# RPH3A Rabphilin-3A in Homo sapiens [Q9Y2J0]

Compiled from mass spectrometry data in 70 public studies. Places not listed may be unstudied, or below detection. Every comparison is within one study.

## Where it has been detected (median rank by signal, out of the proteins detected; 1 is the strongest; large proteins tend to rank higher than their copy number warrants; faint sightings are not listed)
* premotor cortex	rank 120 of 3700 (1 study)
* entorhinal cortex	rank 290 of 4800 (1 study)
* perirhinal cortex	rank 310 of 4900 (1 study)
* CA1 region of hippocampus	rank 380 of 5300 (1 study)
* dorsolateral prefrontal cortex	rank 320 of 2800 (1 study)
* temporal cortex	rank 440 of 4800 (2 studies)
* white matter	rank 490 of 4100 (2 studies, 330 to 650)
* cerebral cortex	rank 670 of 5500 (5 studies, 240 to 1200)
* hippocampus	rank 640 of 4100 (4 studies, 530 to 1000)
* brain	rank 730 of 4700 (5 studies, 280 to 1700)
* motor cortex	rank 640 of 3000 (1 study)
* prefrontal cortex	rank 490 of 1600 (3 studies, 360 to 880)
* occipital cortex	rank 750 of 3800 (1 study)
* cerebellum	rank 750 of 3700 (5 studies, 490 to 800)
* parietal cortex	rank 750 of 3700 (1 study)
* frontal cortex	rank 740 of 3500 (6 studies, 280 to 1000)
* sensorimotor cortex	rank 760 of 3200 (1 study)
* cerebellar cortex	rank 650 of 1500 (1 study)
* amygdala	rank 700 of 1700 (1 study)
* Purkinje cells	rank 1000 of 3400 (1 study)
* middle temporal gyrus	rank 990 of 3200 (1 study)
* SK-MEL-28 cells	rank 1800 of 11000 (1 study)
* temporal lobe	rank 1100 of 3800 (1 study)
* substantia nigra	rank 1500 of 5000 (2 studies, 870 to 2200)
* colon goblet cells	rank 2000 of 6800 (1 study)
* medulloblastoma	rank 2200 of 8200 (1 study)
* medulloblastoma tumor	rank 2300 of 8300 (1 study)
* iPSC-derived cortical neurons	rank 1900 of 4600 (1 study)
* dentate gyrus	rank 2000 of 4900 (1 study)
* meninges	rank 1400 of 2400 (1 study)
* olfactory bulb	rank 1700 of 3000 (2 studies, 1600 to 1800)
* NBL-S cells	rank 2000 of 3900 (1 study)
* brainstem	rank 2100 of 4000 (1 study)
* SH-SY5Y cells	rank 2900 of 7000 (9 studies, middle half 2600 to 4100)
* cortical organoids	rank 2800 of 6100 (1 study)
* colon organoids	rank 3200 of 7500 (1 study)
* hippocampal graft (Homo sapiens with Mus musculus)	rank 3400 of 7600 (1 study)
* NLF cells	rank 2300 of 3600 (1 study)
* Merkel cell carcinoma xenograft tumor (Homo sapiens with Mus musculus)	rank 4300 of 11000 (1 study)
* transplanted colon organoids	rank 2800 of 4700 (1 study)
* KCNR cells	rank 3900 of 8700 (1 study)
* glioblastoma	rank 2800 of 4300 (2 studies, 1600 to 4000)
* cerebral organoids	rank 3400 of 6100 (1 study)
* BE(2)-C cells	rank 3800 of 7400 (1 study)
* HCT116 cells	rank 4800 of 11000 (1 study)
* LS180 cells	rank 5400 of 11000 (1 study)
* induced neurons	rank 5000 of 7600 (1 study)
* iPSC-derived dopaminergic neurons	rank 5600 of 8800 (1 study)
* MDA-MB-468 cells	rank 6400 of 11000 (1 study)
* 1321N1 cells	rank 7300 of 11000 (1 study)

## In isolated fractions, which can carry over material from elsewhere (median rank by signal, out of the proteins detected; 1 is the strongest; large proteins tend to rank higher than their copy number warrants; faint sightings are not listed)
* cerebral cortex, insoluble fraction	rank 86 of 1200 (1 study)
* angular gyrus, sarkosyl-insoluble fraction	rank 220 of 7500 (1 study)
* cerebral cortex, synaptoneurosomes	rank 280 of 5400 (1 study)
* cerebral cortex, synaptosomes	rank 120 of 840 (1 study)
* angular gyrus, Sarkosyl-soluble fraction	rank 360 of 4000 (1 study)
* brain, sarkosyl-insoluble fraction	rank 380 of 2500 (1 study)
* frontal cortex, sarkosyl-insoluble fraction	rank 490 of 2100 (1 study)
* cerebral cortex, sarkosyl-insoluble fraction	rank 500 of 1800 (1 study)
* cerebral cortex, microvessels	rank 1400 of 6100 (1 study)
* hippocampus, lysis buffer extract	rank 1300 of 4300 (1 study)

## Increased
* differentiated epithelial cells of human colon organoids grown in vitro vs stem cells of human colon organoids grown in vitro | differentiated cells vs stem cells | 2.1× (n=3)
* 10-week cortical organoids differentiated from human induced pluripotent stem cells vs human induced pluripotent stem cells (UCLiOO017-A-1 line) | cortical organoids (BrainPhys medium) vs undifferentiated iPSCs | quantified only in BrainPhys organoid (n=3)
* human neural stem cells differentiated in culture for 14 days vs human neural stem cells in culture | 14 days of differentiation (PBS) vs undifferentiated | quantified only in PBS (n=3)
* human iPSC-derived cells carrying doxycycline-inducible NGN2, cultured feeder-free | day 7 of neuronal induction vs undifferentiated iPSCs | quantified only in Day 7 neurons (n=3)
* human iPSC-derived cells carrying doxycycline-inducible NGN2, cultured feeder-free | day 14 of neuronal induction vs undifferentiated iPSCs | quantified only in Day 14 neurons (n=3)
* human KOLF2.1J iPSCs differentiated into neurons in culture | day 21 of neuronal differentiation vs undifferentiated iPSCs | quantified only in day 21 (n=5)
* human KOLF2.1J iPSCs differentiated into neurons in culture | day 28 of neuronal differentiation vs undifferentiated iPSCs | quantified only in day 28 (n=5)

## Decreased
* brain microvessels isolated from post-mortem human cortex | development group (neonates and infants) vs children and adults | 5.7× (n=10)
* left ventricular myocardium of adult women | non-peripartum cardiomyopathy vs healthy donors | 1.9× (n=4)
* laser-microdissected grey matter of temporal cortex from human post-mortem brain | semantic dementia vs non-demented controls | 1.6× (n=22)
* post-mortem middle temporal lobe grey matter from human donors | early-onset Alzheimer's disease vs age-matched cognitively unimpaired younger controls | 2.7× (n=11)
* post-mortem middle temporal lobe grey matter from human donors | late-onset Alzheimer's disease vs age-matched cognitively unimpaired older controls | 1.9× (n=31)

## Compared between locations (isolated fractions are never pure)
* cortical brain tissue of healthy adult humans | isolated cerebral vessels vs bulk cortical tissue | 7.1× lower (n=4)
* laser-microdissected formalin-fixed post-mortem human brain tissue | white matter vs cortex in control brain | 120× lower (n=3)